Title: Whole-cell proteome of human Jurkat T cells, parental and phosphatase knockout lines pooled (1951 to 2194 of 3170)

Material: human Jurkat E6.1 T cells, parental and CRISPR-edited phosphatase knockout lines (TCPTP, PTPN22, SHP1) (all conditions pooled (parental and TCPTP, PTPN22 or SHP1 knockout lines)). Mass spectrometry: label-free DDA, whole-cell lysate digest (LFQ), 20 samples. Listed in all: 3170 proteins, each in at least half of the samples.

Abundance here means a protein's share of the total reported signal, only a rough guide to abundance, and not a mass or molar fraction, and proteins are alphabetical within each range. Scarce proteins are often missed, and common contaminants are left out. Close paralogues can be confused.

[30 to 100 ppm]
  AAR2 (Protein AAR2 homolog)
  ACBD3 (Golgi resident protein GCP60)
  ADAM10 (Disintegrin and metalloproteinase domain-containing protein 10)
  ADISSP (Adipose-secreted signaling protein)
  AFG2A (ATPase family gene 2 protein homolog A)
  AK6 (Adenylate kinase isoenzyme 6)
  AMPD2 (AMP deaminase 2)
  ANAPC7 (Anaphase-promoting complex subunit 7)
  ANKFY1 (Rabankyrin-5)
  ARFGAP1 (ADP-ribosylation factor GTPase-activating protein 1)
  ARFGAP3 (ADP-ribosylation factor GTPase-activating protein 3)
  ARHGAP45 (Rho GTPase-activating protein 45)
  ASF1B (Histone chaperone ASF1B)
  ATAD2 (ATPase family AAA domain-containing protein 2)
  ATP6V0D1 (V-type proton ATPase subunit d 1)
  ATP6V1C1 (V-type proton ATPase subunit C 1)
  BACC1 (BPTF-associated chromatin complex component 1)
  BIN2 (Bridging integrator 2)
  BROX (BRO1 domain-containing protein BROX)
  BUD31 (Protein BUD31 homolog)
  CCDC43 (Coiled-coil domain-containing protein 43)
  CCDC6 (Coiled-coil domain-containing protein 6)
  CCNB1 (G2/mitotic-specific cyclin-B1)
  CCNT1 (Cyclin-T1)
  CD1C (T-cell surface glycoprotein CD1c)
  CD5 (T-cell surface glycoprotein CD5)
  CDC40 (Pre-mRNA-processing factor 17)
  CDC73 (Parafibromin)
  CDK5RAP3 (CDK5 regulatory subunit-associated protein 3)
  CENPF (Centromere protein F)
  CEP43 (Centrosomal protein 43)
  CERT1 (Ceramide transfer protein)
  CIAO1 (Probable cytosolic iron-sulfur protein assembly protein CIAO1)
  CIAO2B (Cytosolic iron-sulfur assembly component 2B)
  CLASP2 (CLIP-associating protein 2)
  CLIC4 (Chloride intracellular channel protein 4)
  CLPX (ATP-dependent clpX-like chaperone, mitochondrial)
  CLUH (Clustered mitochondria protein homolog)
  CNOT10 (CCR4-NOT transcription complex subunit 10)
  CNOT2 (CCR4-NOT transcription complex subunit 2)
  CNOT9 (CCR4-NOT transcription complex subunit 9)
  COPG2 (Coatomer subunit gamma-2)
  CPNE3 (Copine-3)
  CPT2 (Carnitine O-palmitoyltransferase 2, mitochondrial)
  CRYBG1 (Beta/gamma crystallin domain-containing protein 1)
  CTSB (Cathepsin B)
  CTSG (Cathepsin G)
  CUL4B (Cullin-4B)
  CWC27 (Spliceosome-associated protein CWC27 homolog)
  DCP1A (mRNA-decapping enzyme 1A)
  DCTN3 (Dynactin subunit 3)
  DCTN4 (Dynactin subunit 4)
  DCTPP1 (dCTP pyrophosphatase 1)
  DDRGK1 (DDRGK domain-containing protein 1)
  DDX27 (Probable ATP-dependent RNA helicase DDX27)
  DDX41 (Probable ATP-dependent RNA helicase DDX41)
  DDX50 (ATP-dependent RNA helicase DDX50)
  DHRS4 (Dehydrogenase/reductase SDR family member 4)
  DHRS7 (Dehydrogenase/reductase SDR family member 7)
  DIS3 (Exosome complex exonuclease RRP44)
  DNAJC11 (DnaJ homolog subfamily C member 11)
  DNAJC3 (DnaJ homolog subfamily C member 3)
  DNTTIP2 (Deoxynucleotidyltransferase terminal-interacting protein 2)
  DRG2 (Developmentally-regulated GTP-binding protein 2)
  EDC3 (Enhancer of mRNA-decapping protein 3)
  EIF2AK2 (Interferon-induced, double-stranded RNA-activated protein kinase)
  EIF2B2 (Translation initiation factor eIF2B subunit beta)
  EIF4E2 (Eukaryotic translation initiation factor 4E type 2)
  ELF1 (ETS-related transcription factor Elf-1)
  ELP1 (Elongator complex protein 1)
  EMC2 (ER membrane protein complex subunit 2)
  ERLIN1 (Erlin-1)
  EXOSC10 (Exosome complex component 10)
  EXOSC3 (Exosome complex component RRP40)
  EXOSC7 (Exosome complex component RRP42)
  FOXK1 (Forkhead box protein K1)
  GAK (Cyclin-G-associated kinase)
  GATD1 (Glutamine amidotransferase-like class 1 domain-containing protein 1)
  GBP1 (Guanylate-binding protein 1)
  GCDH (Glutaryl-CoA dehydrogenase, mitochondrial)
  GCN1 (Stalled ribosome sensor GCN1)
  GFM1 (Elongation factor G, mitochondrial)
  GIMAP5 (GTPase IMAP family member 5)
  GINS3 (DNA replication complex GINS protein PSF3)
  GINS4 (DNA replication complex GINS protein SLD5)
  GLUL (Glutamine synthetase)
  GLYR1 (Cytokine-like nuclear factor N-PAC)
  GMDS (GDP-mannose 4,6 dehydratase)
  GMPPA (Mannose-1-phosphate guanylyltransferase regulatory subunit alpha)
  GOLGA3 (Golgin subfamily A member 3)
  GPKOW (G-patch domain and KOW motifs-containing protein)
  GTF3C5 (General transcription factor 3C polypeptide 5)
  GYG1 (Glycogenin-1)
  HAX1 (HCLS1-associated protein X-1)
  HEBP2 (Heme-binding protein 2)
  HGH1 (Protein HGH1 homolog)
  HLA-B (HLA class I histocompatibility antigen, B alpha chain)
  HMGN5 (High mobility group nucleosome-binding domain-containing protein 5)
  IFT27 (Intraflagellar transport protein 27 homolog)
  IGBP1 (Immunoglobulin-binding protein 1)
  INPP4A (Inositol polyphosphate-4-phosphatase type I A)
  IPO8 (Importin-8)
  IQGAP2 (Ras GTPase-activating-like protein IQGAP2)
  IST1 (IST1 homolog)
  ITPA (Inosine triphosphate pyrophosphatase)
  KIF15 (Kinesin-like protein KIF15)
  KIF23 (Kinesin-like protein KIF23)
  KIF3A (Kinesin-like protein KIF3A)
  KIF4A (Chromosome-associated kinesin KIF4A)
  LAMTOR1 (Ragulator complex protein LAMTOR1)
  LEMD2 (LEM domain-containing protein 2)
  LGALS3BP (Galectin-3-binding protein)
  LSM14B (Protein LSM14 homolog B)
  LSS (Lanosterol synthase)
  MBD2 (Methyl-CpG-binding domain protein 2)
  MED4 (Mediator of RNA polymerase II transcription subunit 4)
  MFF (Mitochondrial fission factor)
  MGST3 (Glutathione S-transferase 3, mitochondrial)
  MMGT1 (ER membrane protein complex subunit 5)
  MPP1 (55 kDa erythrocyte membrane protein)
  MRPS17 (Small ribosomal subunit protein uS17m)
  MRPS18B (Small ribosomal subunit protein mS40)
  MRPS27 (Small ribosomal subunit protein mS27)
  MRPS34 (Small ribosomal subunit protein mS34)
  MRPS35 (Small ribosomal subunit protein mS35)
  MRTO4 (mRNA turnover protein 4 homolog)
  MT2A/MT1M/MT1X/… (Metallothionein-2)
  MTX1 (Metaxin-1)
  MYO1B (Unconventional myosin-Ib)
  NAE1 (NEDD8-activating enzyme E1 regulatory subunit)
  NCBP2 (Nuclear cap-binding protein subunit 2)
  NDUFAF2 (NADH dehydrogenase [ubiquinone] 1 alpha subcomplex assembly factor 2)
  NDUFB9 (NADH dehydrogenase [ubiquinone] 1 beta subcomplex subunit 9)
  NDUFS8 (NADH dehydrogenase [ubiquinone] iron-sulfur protein 8, mitochondrial)
  NECAP2 (Adaptin ear-binding coat-associated protein 2)
  NELFA (Negative elongation factor A)
  NIT1 (Deaminated glutathione amidase)
  NOB1 (RNA-binding protein NOB1)
  NOC3L (Nucleolar complex protein 3 homolog)
  NOL11 (Nucleolar protein 11)
  NOMO1 (BOS complex subunit NOMO1)
  NOP14 (Nucleolar protein 14)
  NOP16 (Nucleolar protein 16)
  NOSIP (Nitric oxide synthase-interacting protein)
  NSDHL (Sterol-4-alpha-carboxylate 3-dehydrogenase, decarboxylating)
  NTMT1 (N-terminal Xaa-Pro-Lys N-methyltransferase 1)
  NUBP2 (Cytosolic Fe-S cluster assembly factor NUBP2)
  NUP214 (Nuclear pore complex protein Nup214)
  OGFR (Opioid growth factor receptor)
  ORC4 (Origin recognition complex subunit 4)
  OSBPL8 (Oxysterol-binding protein-related protein 8)
  PAIP2 (Polyadenylate-binding protein-interacting protein 2)
  PBRM1 (Protein polybromo-1)
  PCM1 (Pericentriolar material 1 protein)
  PCNT (Pericentrin)
  PDE6D (Retinal rod rhodopsin-sensitive cGMP 3',5'-cyclic phosphodiesterase subunit delta)
  PELO (Protein pelota homolog)
  PGP (Glycerol-3-phosphate phosphatase)
  PITHD1 (PITH domain-containing protein 1)
  PLEC (Plectin)
  POLD2 (DNA polymerase delta subunit 2)
  PPAN (Suppressor of SWI4 1 homolog)
  PPCS (Phosphopantothenate--cysteine ligase)
  PPP1R2/PPP1R2B (Protein phosphatase inhibitor 2)
  PPP4R3A (Serine/threonine-protein phosphatase 4 regulatory subunit 3A)
  PRKCB (Protein kinase C beta type)
  PRPF3 (U4/U6 small nuclear ribonucleoprotein Prp3)
  PRPF38A (Pre-mRNA-splicing factor 38A)
  PRPSAP1 (Phosphoribosyl pyrophosphate synthase-associated protein 1)
  PRRC2A (Protein PRRC2A)
  PRRC2C (Protein PRRC2C)
  PRXL2A (Peroxiredoxin-like 2A)
  PUM2 (Pumilio homolog 2)
  PURA (Transcriptional activator protein Pur-alpha)
  PYCR3 (Pyrroline-5-carboxylate reductase 3)
  RAB5B (Ras-related protein Rab-5B)
  RABGAP1L (Rab GTPase-activating protein 1-like)
  RABGGTA (Geranylgeranyl transferase type-2 subunit alpha)
  RAD50 (DNA repair protein RAD50)
  RANBP9 (Ran-binding protein 9)
  RAP1GAP2 (Rap1 GTPase-activating protein 2)
  RBM15 (RNA-binding protein 15)
  RBM28 (RNA-binding protein 28)
  RELA (Transcription factor p65)
  REXO2 (Oligoribonuclease, mitochondrial)
  RIC8A (Chaperone Ric-8A)
  RNF40 (E3 ubiquitin-protein ligase BRE1B)
  RNMT (mRNA cap guanine-N(7) methyltransferase)
  RPAP3 (RNA polymerase II-associated protein 3)
  RPL7L1 (Ribosomal protein uL30-like)
  RPP30 (Ribonuclease P protein subunit p30)
  RTCA (RNA 3'-terminal phosphate cyclase)
  RTF2 (Replication termination factor 2)
  SETD3 (Actin-histidine N-methyltransferase)
  SLC2A1 (Solute carrier family 2, facilitated glucose transporter member 1)
  SMARCAD1 (SWI/SNF-related matrix-associated actin-dependent regulator of chromatin subfamily A containing DEAD/H box 1)
  SMARCC2 (SWI/SNF complex subunit SMARCC2)
  SMCHD1 (Structural maintenance of chromosomes flexible hinge domain-containing protein 1)
  SMIM24 (Small integral membrane protein 24)
  SNX6 (Sorting nexin-6)
  SP1 (Transcription factor Sp1)
  SREK1 (Splicing regulatory glutamine/lysine-rich protein 1)
  SRPK2 (SRSF protein kinase 2)
  STAU2 (Double-stranded RNA-binding protein Staufen homolog 2)
  STX12 (Syntaxin-12)
  STX18 (Syntaxin-18)
  STX7 (Syntaxin-7)
  SUGP2 (SURP and G-patch domain-containing protein 2)
  SYPL1 (Synaptophysin-like protein 1)
  TAF9B/TAF9 (Transcription initiation factor TFIID subunit 9B)
  TAPBP (Tapasin)
  TCF12 (Transcription factor 12)
  THEM6 (Protein THEM6)
  THOC5 (THO complex subunit 5)
  THOP1 (Thimet oligopeptidase)
  THUMPD3 (tRNA (guanine(6)-N(2))-methyltransferase THUMP3)
  THY1 (Thy-1 membrane glycoprotein)
  TIGAR (Fructose-2,6-bisphosphatase TIGAR)
  TIMM10 (Mitochondrial import inner membrane translocase subunit Tim10)
  TMEM43 (Transmembrane protein 43)
  TNPO3 (Transportin-3)
  TOMM70 (Mitochondrial import receptor subunit TOM70)
  TOX (Thymocyte selection-associated high mobility group box protein TOX)
  TPX2 (Targeting protein for Xklp2)
  TRMT10C (tRNA methyltransferase 10 homolog C)
  TTC9C (Tetratricopeptide repeat protein 9C)
  TTI1 (TELO2-interacting protein 1 homolog)
  TXNL4A (Thioredoxin-like protein 4A)
  UBE2R2 (Ubiquitin-conjugating enzyme E2 R2)
  UBE4A (Ubiquitin conjugation factor E4 A)
  UBLCP1 (Ubiquitin-like domain-containing CTD phosphatase 1)
  UGP2 (UTP--glucose-1-phosphate uridylyltransferase)
  UNC45A (Protein unc-45 homolog A)
  URB1 (Nucleolar pre-ribosomal-associated protein 1)
  UTP14A (U3 small nucleolar RNA-associated protein 14 homolog A)
  VAMP7 (Vesicle-associated membrane protein 7)
  VPS26A (Vacuolar protein sorting-associated protein 26A)
  WDR18 (WD repeat-containing protein 18)
  WTAP (Pre-mRNA-splicing regulator WTAP)
  XRCC1 (X-ray repair cross complementing 1)
  YARS2 (Tyrosine--tRNA ligase, mitochondrial)
  YME1L1 (ATP-dependent zinc metalloprotease YME1L1)
  ZC3H14 (Zinc finger CCCH domain-containing protein 14)
  ZW10 (Centromere/kinetochore protein zw10 homolog)